## Cer 18:0;O/18:0

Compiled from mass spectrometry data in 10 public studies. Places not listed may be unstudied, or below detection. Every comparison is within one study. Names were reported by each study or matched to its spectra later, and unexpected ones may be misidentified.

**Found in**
liver (Mus musculus) [3 studies]
liver (Homo sapiens) [1 study]
blood plasma (Homo sapiens) [1 study]
urine (Homo sapiens) [1 study]
subcutaneous adipose tissue (Homo sapiens) [1 study]
visceral adipose tissue (Homo sapiens) [1 study]
brain organoids (Homo sapiens) [1 study]
retina (Mus musculus) [1 study]
choroid/RPE (Mus musculus) [1 study]
paw skin (Mus musculus) [1 study]
blood plasma (Mus musculus) [1 study]
CD8+ T cells (Mus musculus) [1 study]
bone marrow-derived macrophages (Mus musculus) [1 study]

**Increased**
serine/glycine-depleted diet vs control diet, in wild-type mice, in blood plasma of adult male C57BL/6J mice: 2.9x (n=5)
serine/glycine-depleted diet vs control diet, in wild-type mice, in choroid/RPE (back of eye) of adult male C57BL/6J mice: 3.6x (n=5)
serine/glycine-depleted diet vs control diet, in PHGDH heterozygous mice, in choroid/RPE (back of eye) of adult male C57BL/6J mice: 3.5x (n=5)
serine/glycine-free vs control low fat diet, both with vehicle, in liver of adult male C57BL/6J mice: 3.6x (n=10)
high fat diet vs low fat diet, both with vehicle, in liver of adult male C57BL/6J mice: 3.7x (n=10)
serine/glycine-free vs complete high fat diet, both with vehicle, in paw skin of adult male C57BL/6J mice: 2.5x (n=12)
serine/glycine-depleted diet vs control diet, in paw skin of aged male C57BL/6J mice: 3x (n=5)
serine/glycine-depleted diet vs control diet, in wild-type mice, in retina of adult male C57BL/6J mice: 2.8x (n=5)
serine/glycine-depleted diet vs control diet, in PHGDH heterozygous mice, in retina of adult male C57BL/6J mice: 3x (n=5)

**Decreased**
cirrhosis vs normal liver histology, in blood plasma from adult patients undergoing surgery: 2.4x (n=20)
switch to control diet vs continued serine/glycine-depleted diet, in plasma of aged male C57BL/6J mice: 3.5x (n=5)
switch to serine-supplemented diet vs continued serine/glycine-depleted diet, in plasma of aged male C57BL/6J mice: 11x (n=5)
LPS plus IFNγ vs untreated, in bone marrow-derived macrophages from mice: 2.7x (n=4)
serine-supplemented diet vs continued serine/glycine-depleted diet, in choroid/RPE (back of the eye) of aged male C57BL/6J mice: 9x (n=4)
control diet vs continued serine/glycine-depleted diet, in choroid/RPE (back of the eye) of aged male C57BL/6J mice: 2.7x (n=4)
cirrhosis vs normal liver, in liver biopsies from human patients: 2.1x (n=20)
serine supplemented diet vs control diet, in liver of 14-week-old male BKS-db/db mice: 1.9x (n=8)
myriocin vs no myriocin, both on trans unsaturated high-fat diet, in liver of Ldlr-/- mice fed a high-fat diet: 3.3x (n=9)
myriocin vs vehicle, both on serine/glycine-free high fat diet, in paw skin of adult male C57BL/6J mice: 1.5x (n=11)
serine-supplemented diet vs control diet after serine/glycine-depleted diet, in paw skin of aged male C57BL/6J mice: 2.3x (n=5)
switch to control diet vs continued serine/glycine-depleted diet, in paw skin of aged male C57BL/6J mice: 2.2x (n=5)
serine-supplemented diet vs continued serine/glycine-depleted diet, in retina of aged male C57BL/6J mice: 7.9x (n=5)
control diet vs continued serine/glycine-depleted diet, in retina of aged male C57BL/6J mice: 2.7x (n=5)